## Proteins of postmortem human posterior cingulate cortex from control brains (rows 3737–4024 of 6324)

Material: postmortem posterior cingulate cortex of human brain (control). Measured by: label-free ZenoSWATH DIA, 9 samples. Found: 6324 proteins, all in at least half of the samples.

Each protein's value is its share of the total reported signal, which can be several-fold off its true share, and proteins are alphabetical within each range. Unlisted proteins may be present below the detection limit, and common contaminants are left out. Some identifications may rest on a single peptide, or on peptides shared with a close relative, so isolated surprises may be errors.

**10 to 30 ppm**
ABCB1 (ATP-dependent translocase ABCB1); ABCB9 (ABC-type oligopeptide transporter ABCB9); ABHD17B (Alpha/beta hydrolase domain-containing protein 17B); ACAP2 (Arf-GAP with coiled-coil, ANK repeat and PH domain-containing protein 2); ACBD6 (Acyl-CoA-binding domain-containing protein 6); ACSS2 (Acetyl-coenzyme A synthetase, cytoplasmic); ADARB1 (Double-stranded RNA-specific editase 1); ADCY5 (Adenylate cyclase type 5); ADPRHL1 (Inactive ADP-ribosyltransferase ARH2); ADSL (Adenylosuccinate lyase); AFG1L (AFG1-like ATPase); AGO2 (Protein argonaute-2); AGO3 (Protein argonaute-3); AGPAT4 (1-acyl-sn-glycerol-3-phosphate acyltransferase delta).
AKAP1 (A-kinase anchor protein 1, mitochondrial); AKAP7 (A-kinase anchor protein 7 isoform gamma); AKR7A3 (Aldo-keto reductase family 7 member A3); ALDH16A1 (Aldehyde dehydrogenase family 16 member A1); ALG11 (GDP-Man:Man(3)GlcNAc(2)-PP-Dol alpha-1,2-mannosyltransferase); ALOX5AP (Arachidonate 5-lipoxygenase-activating protein); ALPL (Alkaline phosphatase, tissue-nonspecific isozyme); AMER2 (APC membrane recruitment protein 2); AMIGO1 (Amphoterin-induced protein 1); ANKRD13D (Ankyrin repeat domain-containing protein 13D); ANKRD24 (Ankyrin repeat domain-containing protein 24); APCS (Serum amyloid P-component); APOA4 (Apolipoprotein A-IV); ARHGAP23 (Rho GTPase-activating protein 23).
ARHGAP39 (Rho GTPase-activating protein 39); ARL10 (ADP-ribosylation factor-like protein 10); ASNS (Asparagine synthetase [glutamine-hydrolyzing]); BCAR1 (Breast cancer anti-estrogen resistance protein 1); BCL2L1 (Bcl-2-like protein 1); BORCS5 (BLOC-1-related complex subunit 5); BTF3 (Transcription factor BTF3); BTN3A3 (Butyrophilin subfamily 3 member A3); C2orf72 (Uncharacterized protein C2orf72); CA5B (Carbonic anhydrase 5B, mitochondrial); CACNB3 (Voltage-dependent L-type calcium channel subunit beta-3); CALD1 (Caldesmon); CCDC177 (Coiled-coil domain-containing protein 177); CELF1 (CUGBP Elav-like family member 1).
CFAP20 (Cilia- and flagella-associated protein 20); CHCHD6 (MICOS complex subunit MIC25); CIAO3 (Cytosolic iron-sulfur assembly component 3); CLCN3 (H(+)/Cl(-) exchange transporter 3); CLSTN3 (Calsyntenin-3); CLTB (Clathrin light chain B); CLVS1 (Clavesin-1); CNDP1 (Beta-Ala-His dipeptidase); CNN1 (Calponin-1); CNOT1 (CCR4-NOT transcription complex subunit 1); COMMD10 (COMM domain-containing protein 10); COMMD3 (COMM domain-containing protein 3); COPG2 (Coatomer subunit gamma-2); COX15 (Heme A synthase COX15).
COX6A1 (Cytochrome c oxidase subunit 6A1, mitochondrial); COX6B1 (Cytochrome c oxidase subunit 6B1); CPM (Carboxypeptidase M); CRHBP (Corticotropin-releasing factor-binding protein); CRPPA (D-ribitol-5-phosphate cytidylyltransferase); CSNK1E (Casein kinase I isoform epsilon); CTNNBL1 (Beta-catenin-like protein 1); CYP1B1 (Cytochrome P450 1B1); CYP27A1 (Sterol 26-hydroxylase, mitochondrial); CYTH1 (Cytohesin-1); CYTH2 (Cytohesin-2); DHCR24 (Delta(24)-sterol reductase); DLGAP4 (Disks large-associated protein 4); DNAJB14 (DnaJ homolog subfamily B member 14).
DNAJC30 (DnaJ homolog subfamily C member 30, mitochondrial); DOCK5 (Dedicator of cytokinesis protein 5); DPP8 (Dipeptidyl peptidase 8); DRAP1 (Dr1-associated corepressor); EI24 (Etoposide-induced protein 2.4 homolog); EIF2A (Eukaryotic translation initiation factor 2A); ELFN2 (Protein phosphatase 1 regulatory subunit 29); ELMO1 (Engulfment and cell motility protein 1); ELMOD1 (ELMO domain-containing protein 1); ELP3 (Elongator complex protein 3); ELP4 (Elongator complex protein 4); EMC3 (ER membrane protein complex subunit 3); EMILIN1 (EMILIN-1); ENPP4 (Bis(5'-adenosyl)-triphosphatase ENPP4).
ENTPD3 (Ectonucleoside triphosphate diphosphohydrolase 3); FA2H (Fatty acid 2-hydroxylase); FAM118B (Protein FAM118B); FBXO7 (F-box only protein 7); FCER1G (High affinity immunoglobulin epsilon receptor subunit gamma); FCHO1 (F-BAR domain only protein 1); FNTB (Protein farnesyltransferase subunit beta); FRY (Protein furry homolog); FUCA1 (Tissue alpha-L-fucosidase); GAN (Gigaxonin); GATB (Glutamyl-tRNA(Gln) amidotransferase subunit B, mitochondrial); GEMIN5 (Gem-associated protein 5); GGPS1 (Geranylgeranyl pyrophosphate synthase); GGT1 (Glutathione hydrolase 1 proenzyme).
GK2 (Glycerol kinase 2); GLB1 (Beta-galactosidase); GLRX (Glutaredoxin-1); GNA12 (Guanine nucleotide-binding protein subunit alpha-12); GNL3 (Guanine nucleotide-binding protein-like 3); GOLM2 (Protein GOLM2); GPC5 (Glypican-5); GRAMD2B (GRAM domain-containing protein 2B); GRIK2 (Glutamate receptor ionotropic, kainate 2); GRM1 (Metabotropic glutamate receptor 1); GSKIP (GSK3B-interacting protein); HK3 (Hexokinase-3); HMGCL (Hydroxymethylglutaryl-CoA lyase, mitochondrial); HTATIP2 (Protein HTATIP2).
ID1 (DNA-binding protein inhibitor ID-1); IDE (Insulin-degrading enzyme); IGKV3D-20 (Immunoglobulin kappa variable 3D-20); IGLV3-25 (Immunoglobulin lambda variable 3-25); IKBKE (Inhibitor of nuclear factor kappa-B kinase subunit epsilon); ILDR2 (Immunoglobulin-like domain-containing receptor 2); IP6K1 (Inositol hexakisphosphate kinase 1); ISLR (Immunoglobulin superfamily containing leucine-rich repeat protein); ITIH5 (Inter-alpha-trypsin inhibitor heavy chain H5); JAK1 (Tyrosine-protein kinase JAK1); JAKMIP2 (Janus kinase and microtubule-interacting protein 2); JCAD (Junctional cadherin 5-associated protein); KCNJ10 (ATP-sensitive inward rectifier potassium channel 10); KIAA1671 (Uncharacterized protein KIAA1671).
KLHL22 (Kelch-like protein 22); KNG1 (Kininogen-1); LAMB1 (Laminin subunit beta-1); LAMTOR2 (Ragulator complex protein LAMTOR2); LAMTOR5 (Ragulator complex protein LAMTOR5); LEMD2 (LEM domain-containing protein 2); LMF2 (Lipase maturation factor 2); LPGAT1 (Acyl-CoA:lysophosphatidylglycerol acyltransferase 1); LPP (Lipoma-preferred partner); LRG1 (Leucine-rich alpha-2-glycoprotein); LRRTM4 (Leucine-rich repeat transmembrane neuronal protein 4); LSS (Lanosterol synthase); MANBAL (Protein MANBAL); MAP2K7 (Dual specificity mitogen-activated protein kinase kinase 7).
MAP3K5 (Mitogen-activated protein kinase kinase kinase 5); MARS2 (Methionine--tRNA ligase, mitochondrial); MATN2 (Matrilin-2); MEAK7 (MTOR-associated protein MEAK7); MERTK (Tyrosine-protein kinase Mer); METAP1 (Methionine aminopeptidase 1); MFGE8 (Lactadherin); MMAA (Methylmalonic aciduria type A protein, mitochondrial); MRPS34 (Small ribosomal subunit protein mS34); MTIF2 (Translation initiation factor IF-2, mitochondrial); MVB12B (Multivesicular body subunit 12B); MYCBP2 (E3 ubiquitin-protein ligase MYCBP2); MYH6 (Myosin-6); NAA35 (N-alpha-acetyltransferase 35, NatC auxiliary subunit).
NBAS (NBAS subunit of NRZ tethering complex); NDUFAF1 (Complex I intermediate-associated protein 30, mitochondrial); NDUFAF6 (NADH dehydrogenase (ubiquinone) complex I, assembly factor 6); NDUFS5 (NADH dehydrogenase [ubiquinone] iron-sulfur protein 5); NDUFS6 (NADH dehydrogenase [ubiquinone] iron-sulfur protein 6, mitochondrial); NECAP2 (Adaptin ear-binding coat-associated protein 2); NHLRC2 (NHL repeat-containing protein 2); NLGN3 (Neuroligin-3); NOS1 (Nitric oxide synthase 1); NT5DC1 (5'-nucleotidase domain-containing protein 1); NUBPL (Iron-sulfur cluster transfer protein NUBPL); NUDCD1 (NudC domain-containing protein 1); NUDT12 (NAD-capped RNA hydrolase NUDT12); OCIAD2 (OCIA domain-containing protein 2).
OLFML3 (Olfactomedin-like protein 3); OSBP2 (Oxysterol-binding protein 2); OSTC (Oligosaccharyltransferase complex subunit OSTC); PANK2 (Pantothenate kinase 2, mitochondrial); PCBP3 (Poly(rC)-binding protein 3); PCDH10 (Protocadherin-10); PCNA (Proliferating cell nuclear antigen); PDE4D (3',5'-cyclic-AMP phosphodiesterase 4D); PEX19 (Peroxisomal biogenesis factor 19); PHF14 (PHD finger protein 14); PI4KB (Phosphatidylinositol 4-kinase beta); PIEZO1 (Piezo-type mechanosensitive ion channel component 1); PIGK (GPI-anchor transamidase); PIK3CA (Phosphatidylinositol 4,5-bisphosphate 3-kinase catalytic subunit alpha isoform).
PIP4P2 (Type 2 phosphatidylinositol 4,5-bisphosphate 4-phosphatase); PLEKHA2 (Pleckstrin homology domain-containing family A member 2); POLR1C (DNA-directed RNA polymerases I and III subunit RPAC1); PPP6R3 (Serine/threonine-protein phosphatase 6 regulatory subunit 3); PRKAB1 (5'-AMP-activated protein kinase subunit beta-1); PRKG1 (cGMP-dependent protein kinase 1); PRPF6 (Pre-mRNA-processing factor 6); PRRT1 (Proline-rich transmembrane protein 1); PTDSS1 (Phosphatidylserine synthase 1); PTPN1 (Tyrosine-protein phosphatase non-receptor type 1); PUM1 (Pumilio homolog 1); QTRT1 (Queuine tRNA-ribosyltransferase catalytic subunit 1); RABIF (Guanine nucleotide exchange factor MSS4); RABL2A/RABL2B (Rab-like protein 2A).
RABL3 (Rab-like protein 3); RAD50 (DNA repair protein RAD50); RANBP9 (Ran-binding protein 9); RASAL2 (Ras GTPase-activating protein nGAP); RBKS (Ribokinase); RBMXL1 (RNA binding motif protein, X-linked-like-1); RCC1 (Regulator of chromosome condensation); RCC2 (Protein RCC2); RELA (Transcription factor p65); RGS14 (Regulator of G-protein signaling 14); RIMOC1 (RAB7A-interacting MON1-CCZ1 complex subunit 1); RIPOR1 (Rho family-interacting cell polarization regulator 1); RNF126 (E3 ubiquitin-protein ligase RNF126); RP2 (Protein XRP2).
RPL37A (Large ribosomal subunit protein eL43); RPLP2 (Large ribosomal subunit protein P2); RPS6KB1 (Ribosomal protein S6 kinase beta-1); RTN4R (Reticulon-4 receptor); RWDD1 (RWD domain-containing protein 1); S100A13 (Protein S100-A13); SAA1 (Serum amyloid A-1 protein); SARM1 (NAD(+) hydrolase SARM1); SAT2 (Thialysine N-epsilon-acetyltransferase); SCD (Stearoyl-CoA desaturase); SCN8A (Sodium channel protein type 8 subunit alpha); SCRN2 (Secernin-2); SCRN3 (Secernin-3); SEC11C (Signal peptidase complex catalytic subunit SEC11C).
SEH1L (Nucleoporin SEH1); SEMA7A (Semaphorin-7A); SETD3 (Actin-histidine N-methyltransferase); SGCD (Delta-sarcoglycan); SHANK1 (SH3 and multiple ankyrin repeat domains protein 1); SLC18B1 (MFS-type transporter SLC18B1); SLC25A40 (Mitochondrial glutathione transporter SLC25A40); SLC25A44 (Solute carrier family 25 member 44); SLC27A2 (Long-chain fatty acid transport protein 2); SLC8A3 (Sodium/calcium exchanger 3); SLC9A7 (Sodium/hydrogen exchanger 7); SLMAP (Sarcolemmal membrane-associated protein); SMC3 (Structural maintenance of chromosomes protein 3); SMCR8 (Guanine nucleotide exchange protein SMCR8).
SMPD1 (Sphingomyelin phosphodiesterase); SMYD5 (Protein-lysine N-trimethyltransferase SMYD5); SNF8 (Vacuolar-sorting protein SNF8); SNRPE (Small nuclear ribonucleoprotein E); SNX15 (Sorting nexin-15); SNX32 (Sorting nexin-32); SORCS2 (VPS10 domain-containing receptor SorCS2); SPOCK1 (Testican-1); SSR3 (Translocon-associated protein subunit gamma); STARD10 (START domain-containing protein 10); SUMF2 (Inactive C-alpha-formylglycine-generating enzyme 2); SUN2 (SUN domain-containing protein 2); SUPT16H (FACT complex subunit SPT16); TAOK2 (Serine/threonine-protein kinase TAO2).
TATDN1 (Deoxyribonuclease TATDN1); TBC1D23 (TBC1 domain family member 23); TBRG4 (FAST kinase domain-containing protein 4); TCAF1 (TRPM8 channel-associated factor 1); TDRKH (Tudor and KH domain-containing protein); TENM3 (Teneurin-3); TESC (Calcineurin B homologous protein 3); TEX2 (Testis-expressed protein 2); TIAM1 (Rho guanine nucleotide exchange factor TIAM1); TIMM23 (Mitochondrial import inner membrane translocase subunit Tim23); TM2D3 (TM2 domain-containing protein 3); TMED4 (Transmembrane emp24 domain-containing protein 4); TMED8 (Protein TMED8); TMEM132A (Transmembrane protein 132A).
TNKS1BP1 (182 kDa tankyrase-1-binding protein); TOMM34 (Mitochondrial import receptor subunit TOM34); TP53RK (EKC/KEOPS complex subunit TP53RK); TRA2A (Transformer-2 protein homolog alpha); TRAPPC8 (Trafficking protein particle complex subunit 8); TSC1 (Hamartin); TSC22D4 (TSC22 domain family protein 4); TSPAN15 (Tetraspanin-15); TTC39C (Tetratricopeptide repeat protein 39C); TTC5 (Tetratricopeptide repeat protein 5); UBR3 (E3 ubiquitin-protein ligase UBR3); UQCR11 (Cytochrome b-c1 complex subunit 10); UQCRB (Cytochrome b-c1 complex subunit 7); UQCRH (Cytochrome b-c1 complex subunit 6, mitochondrial).
USE1 (Vesicle transport protein USE1); USP47 (Ubiquitin carboxyl-terminal hydrolase 47); VKORC1 (Vitamin K epoxide reductase complex subunit 1); WARS2 (Tryptophan--tRNA ligase, mitochondrial); YOD1 (Ubiquitin thioesterase OTU1); ZC3HAV1 (Zinc finger CCCH-type antiviral protein 1); ZDHHC17 (Palmitoyltransferase ZDHHC17); ZFPL1 (Zinc finger protein-like 1).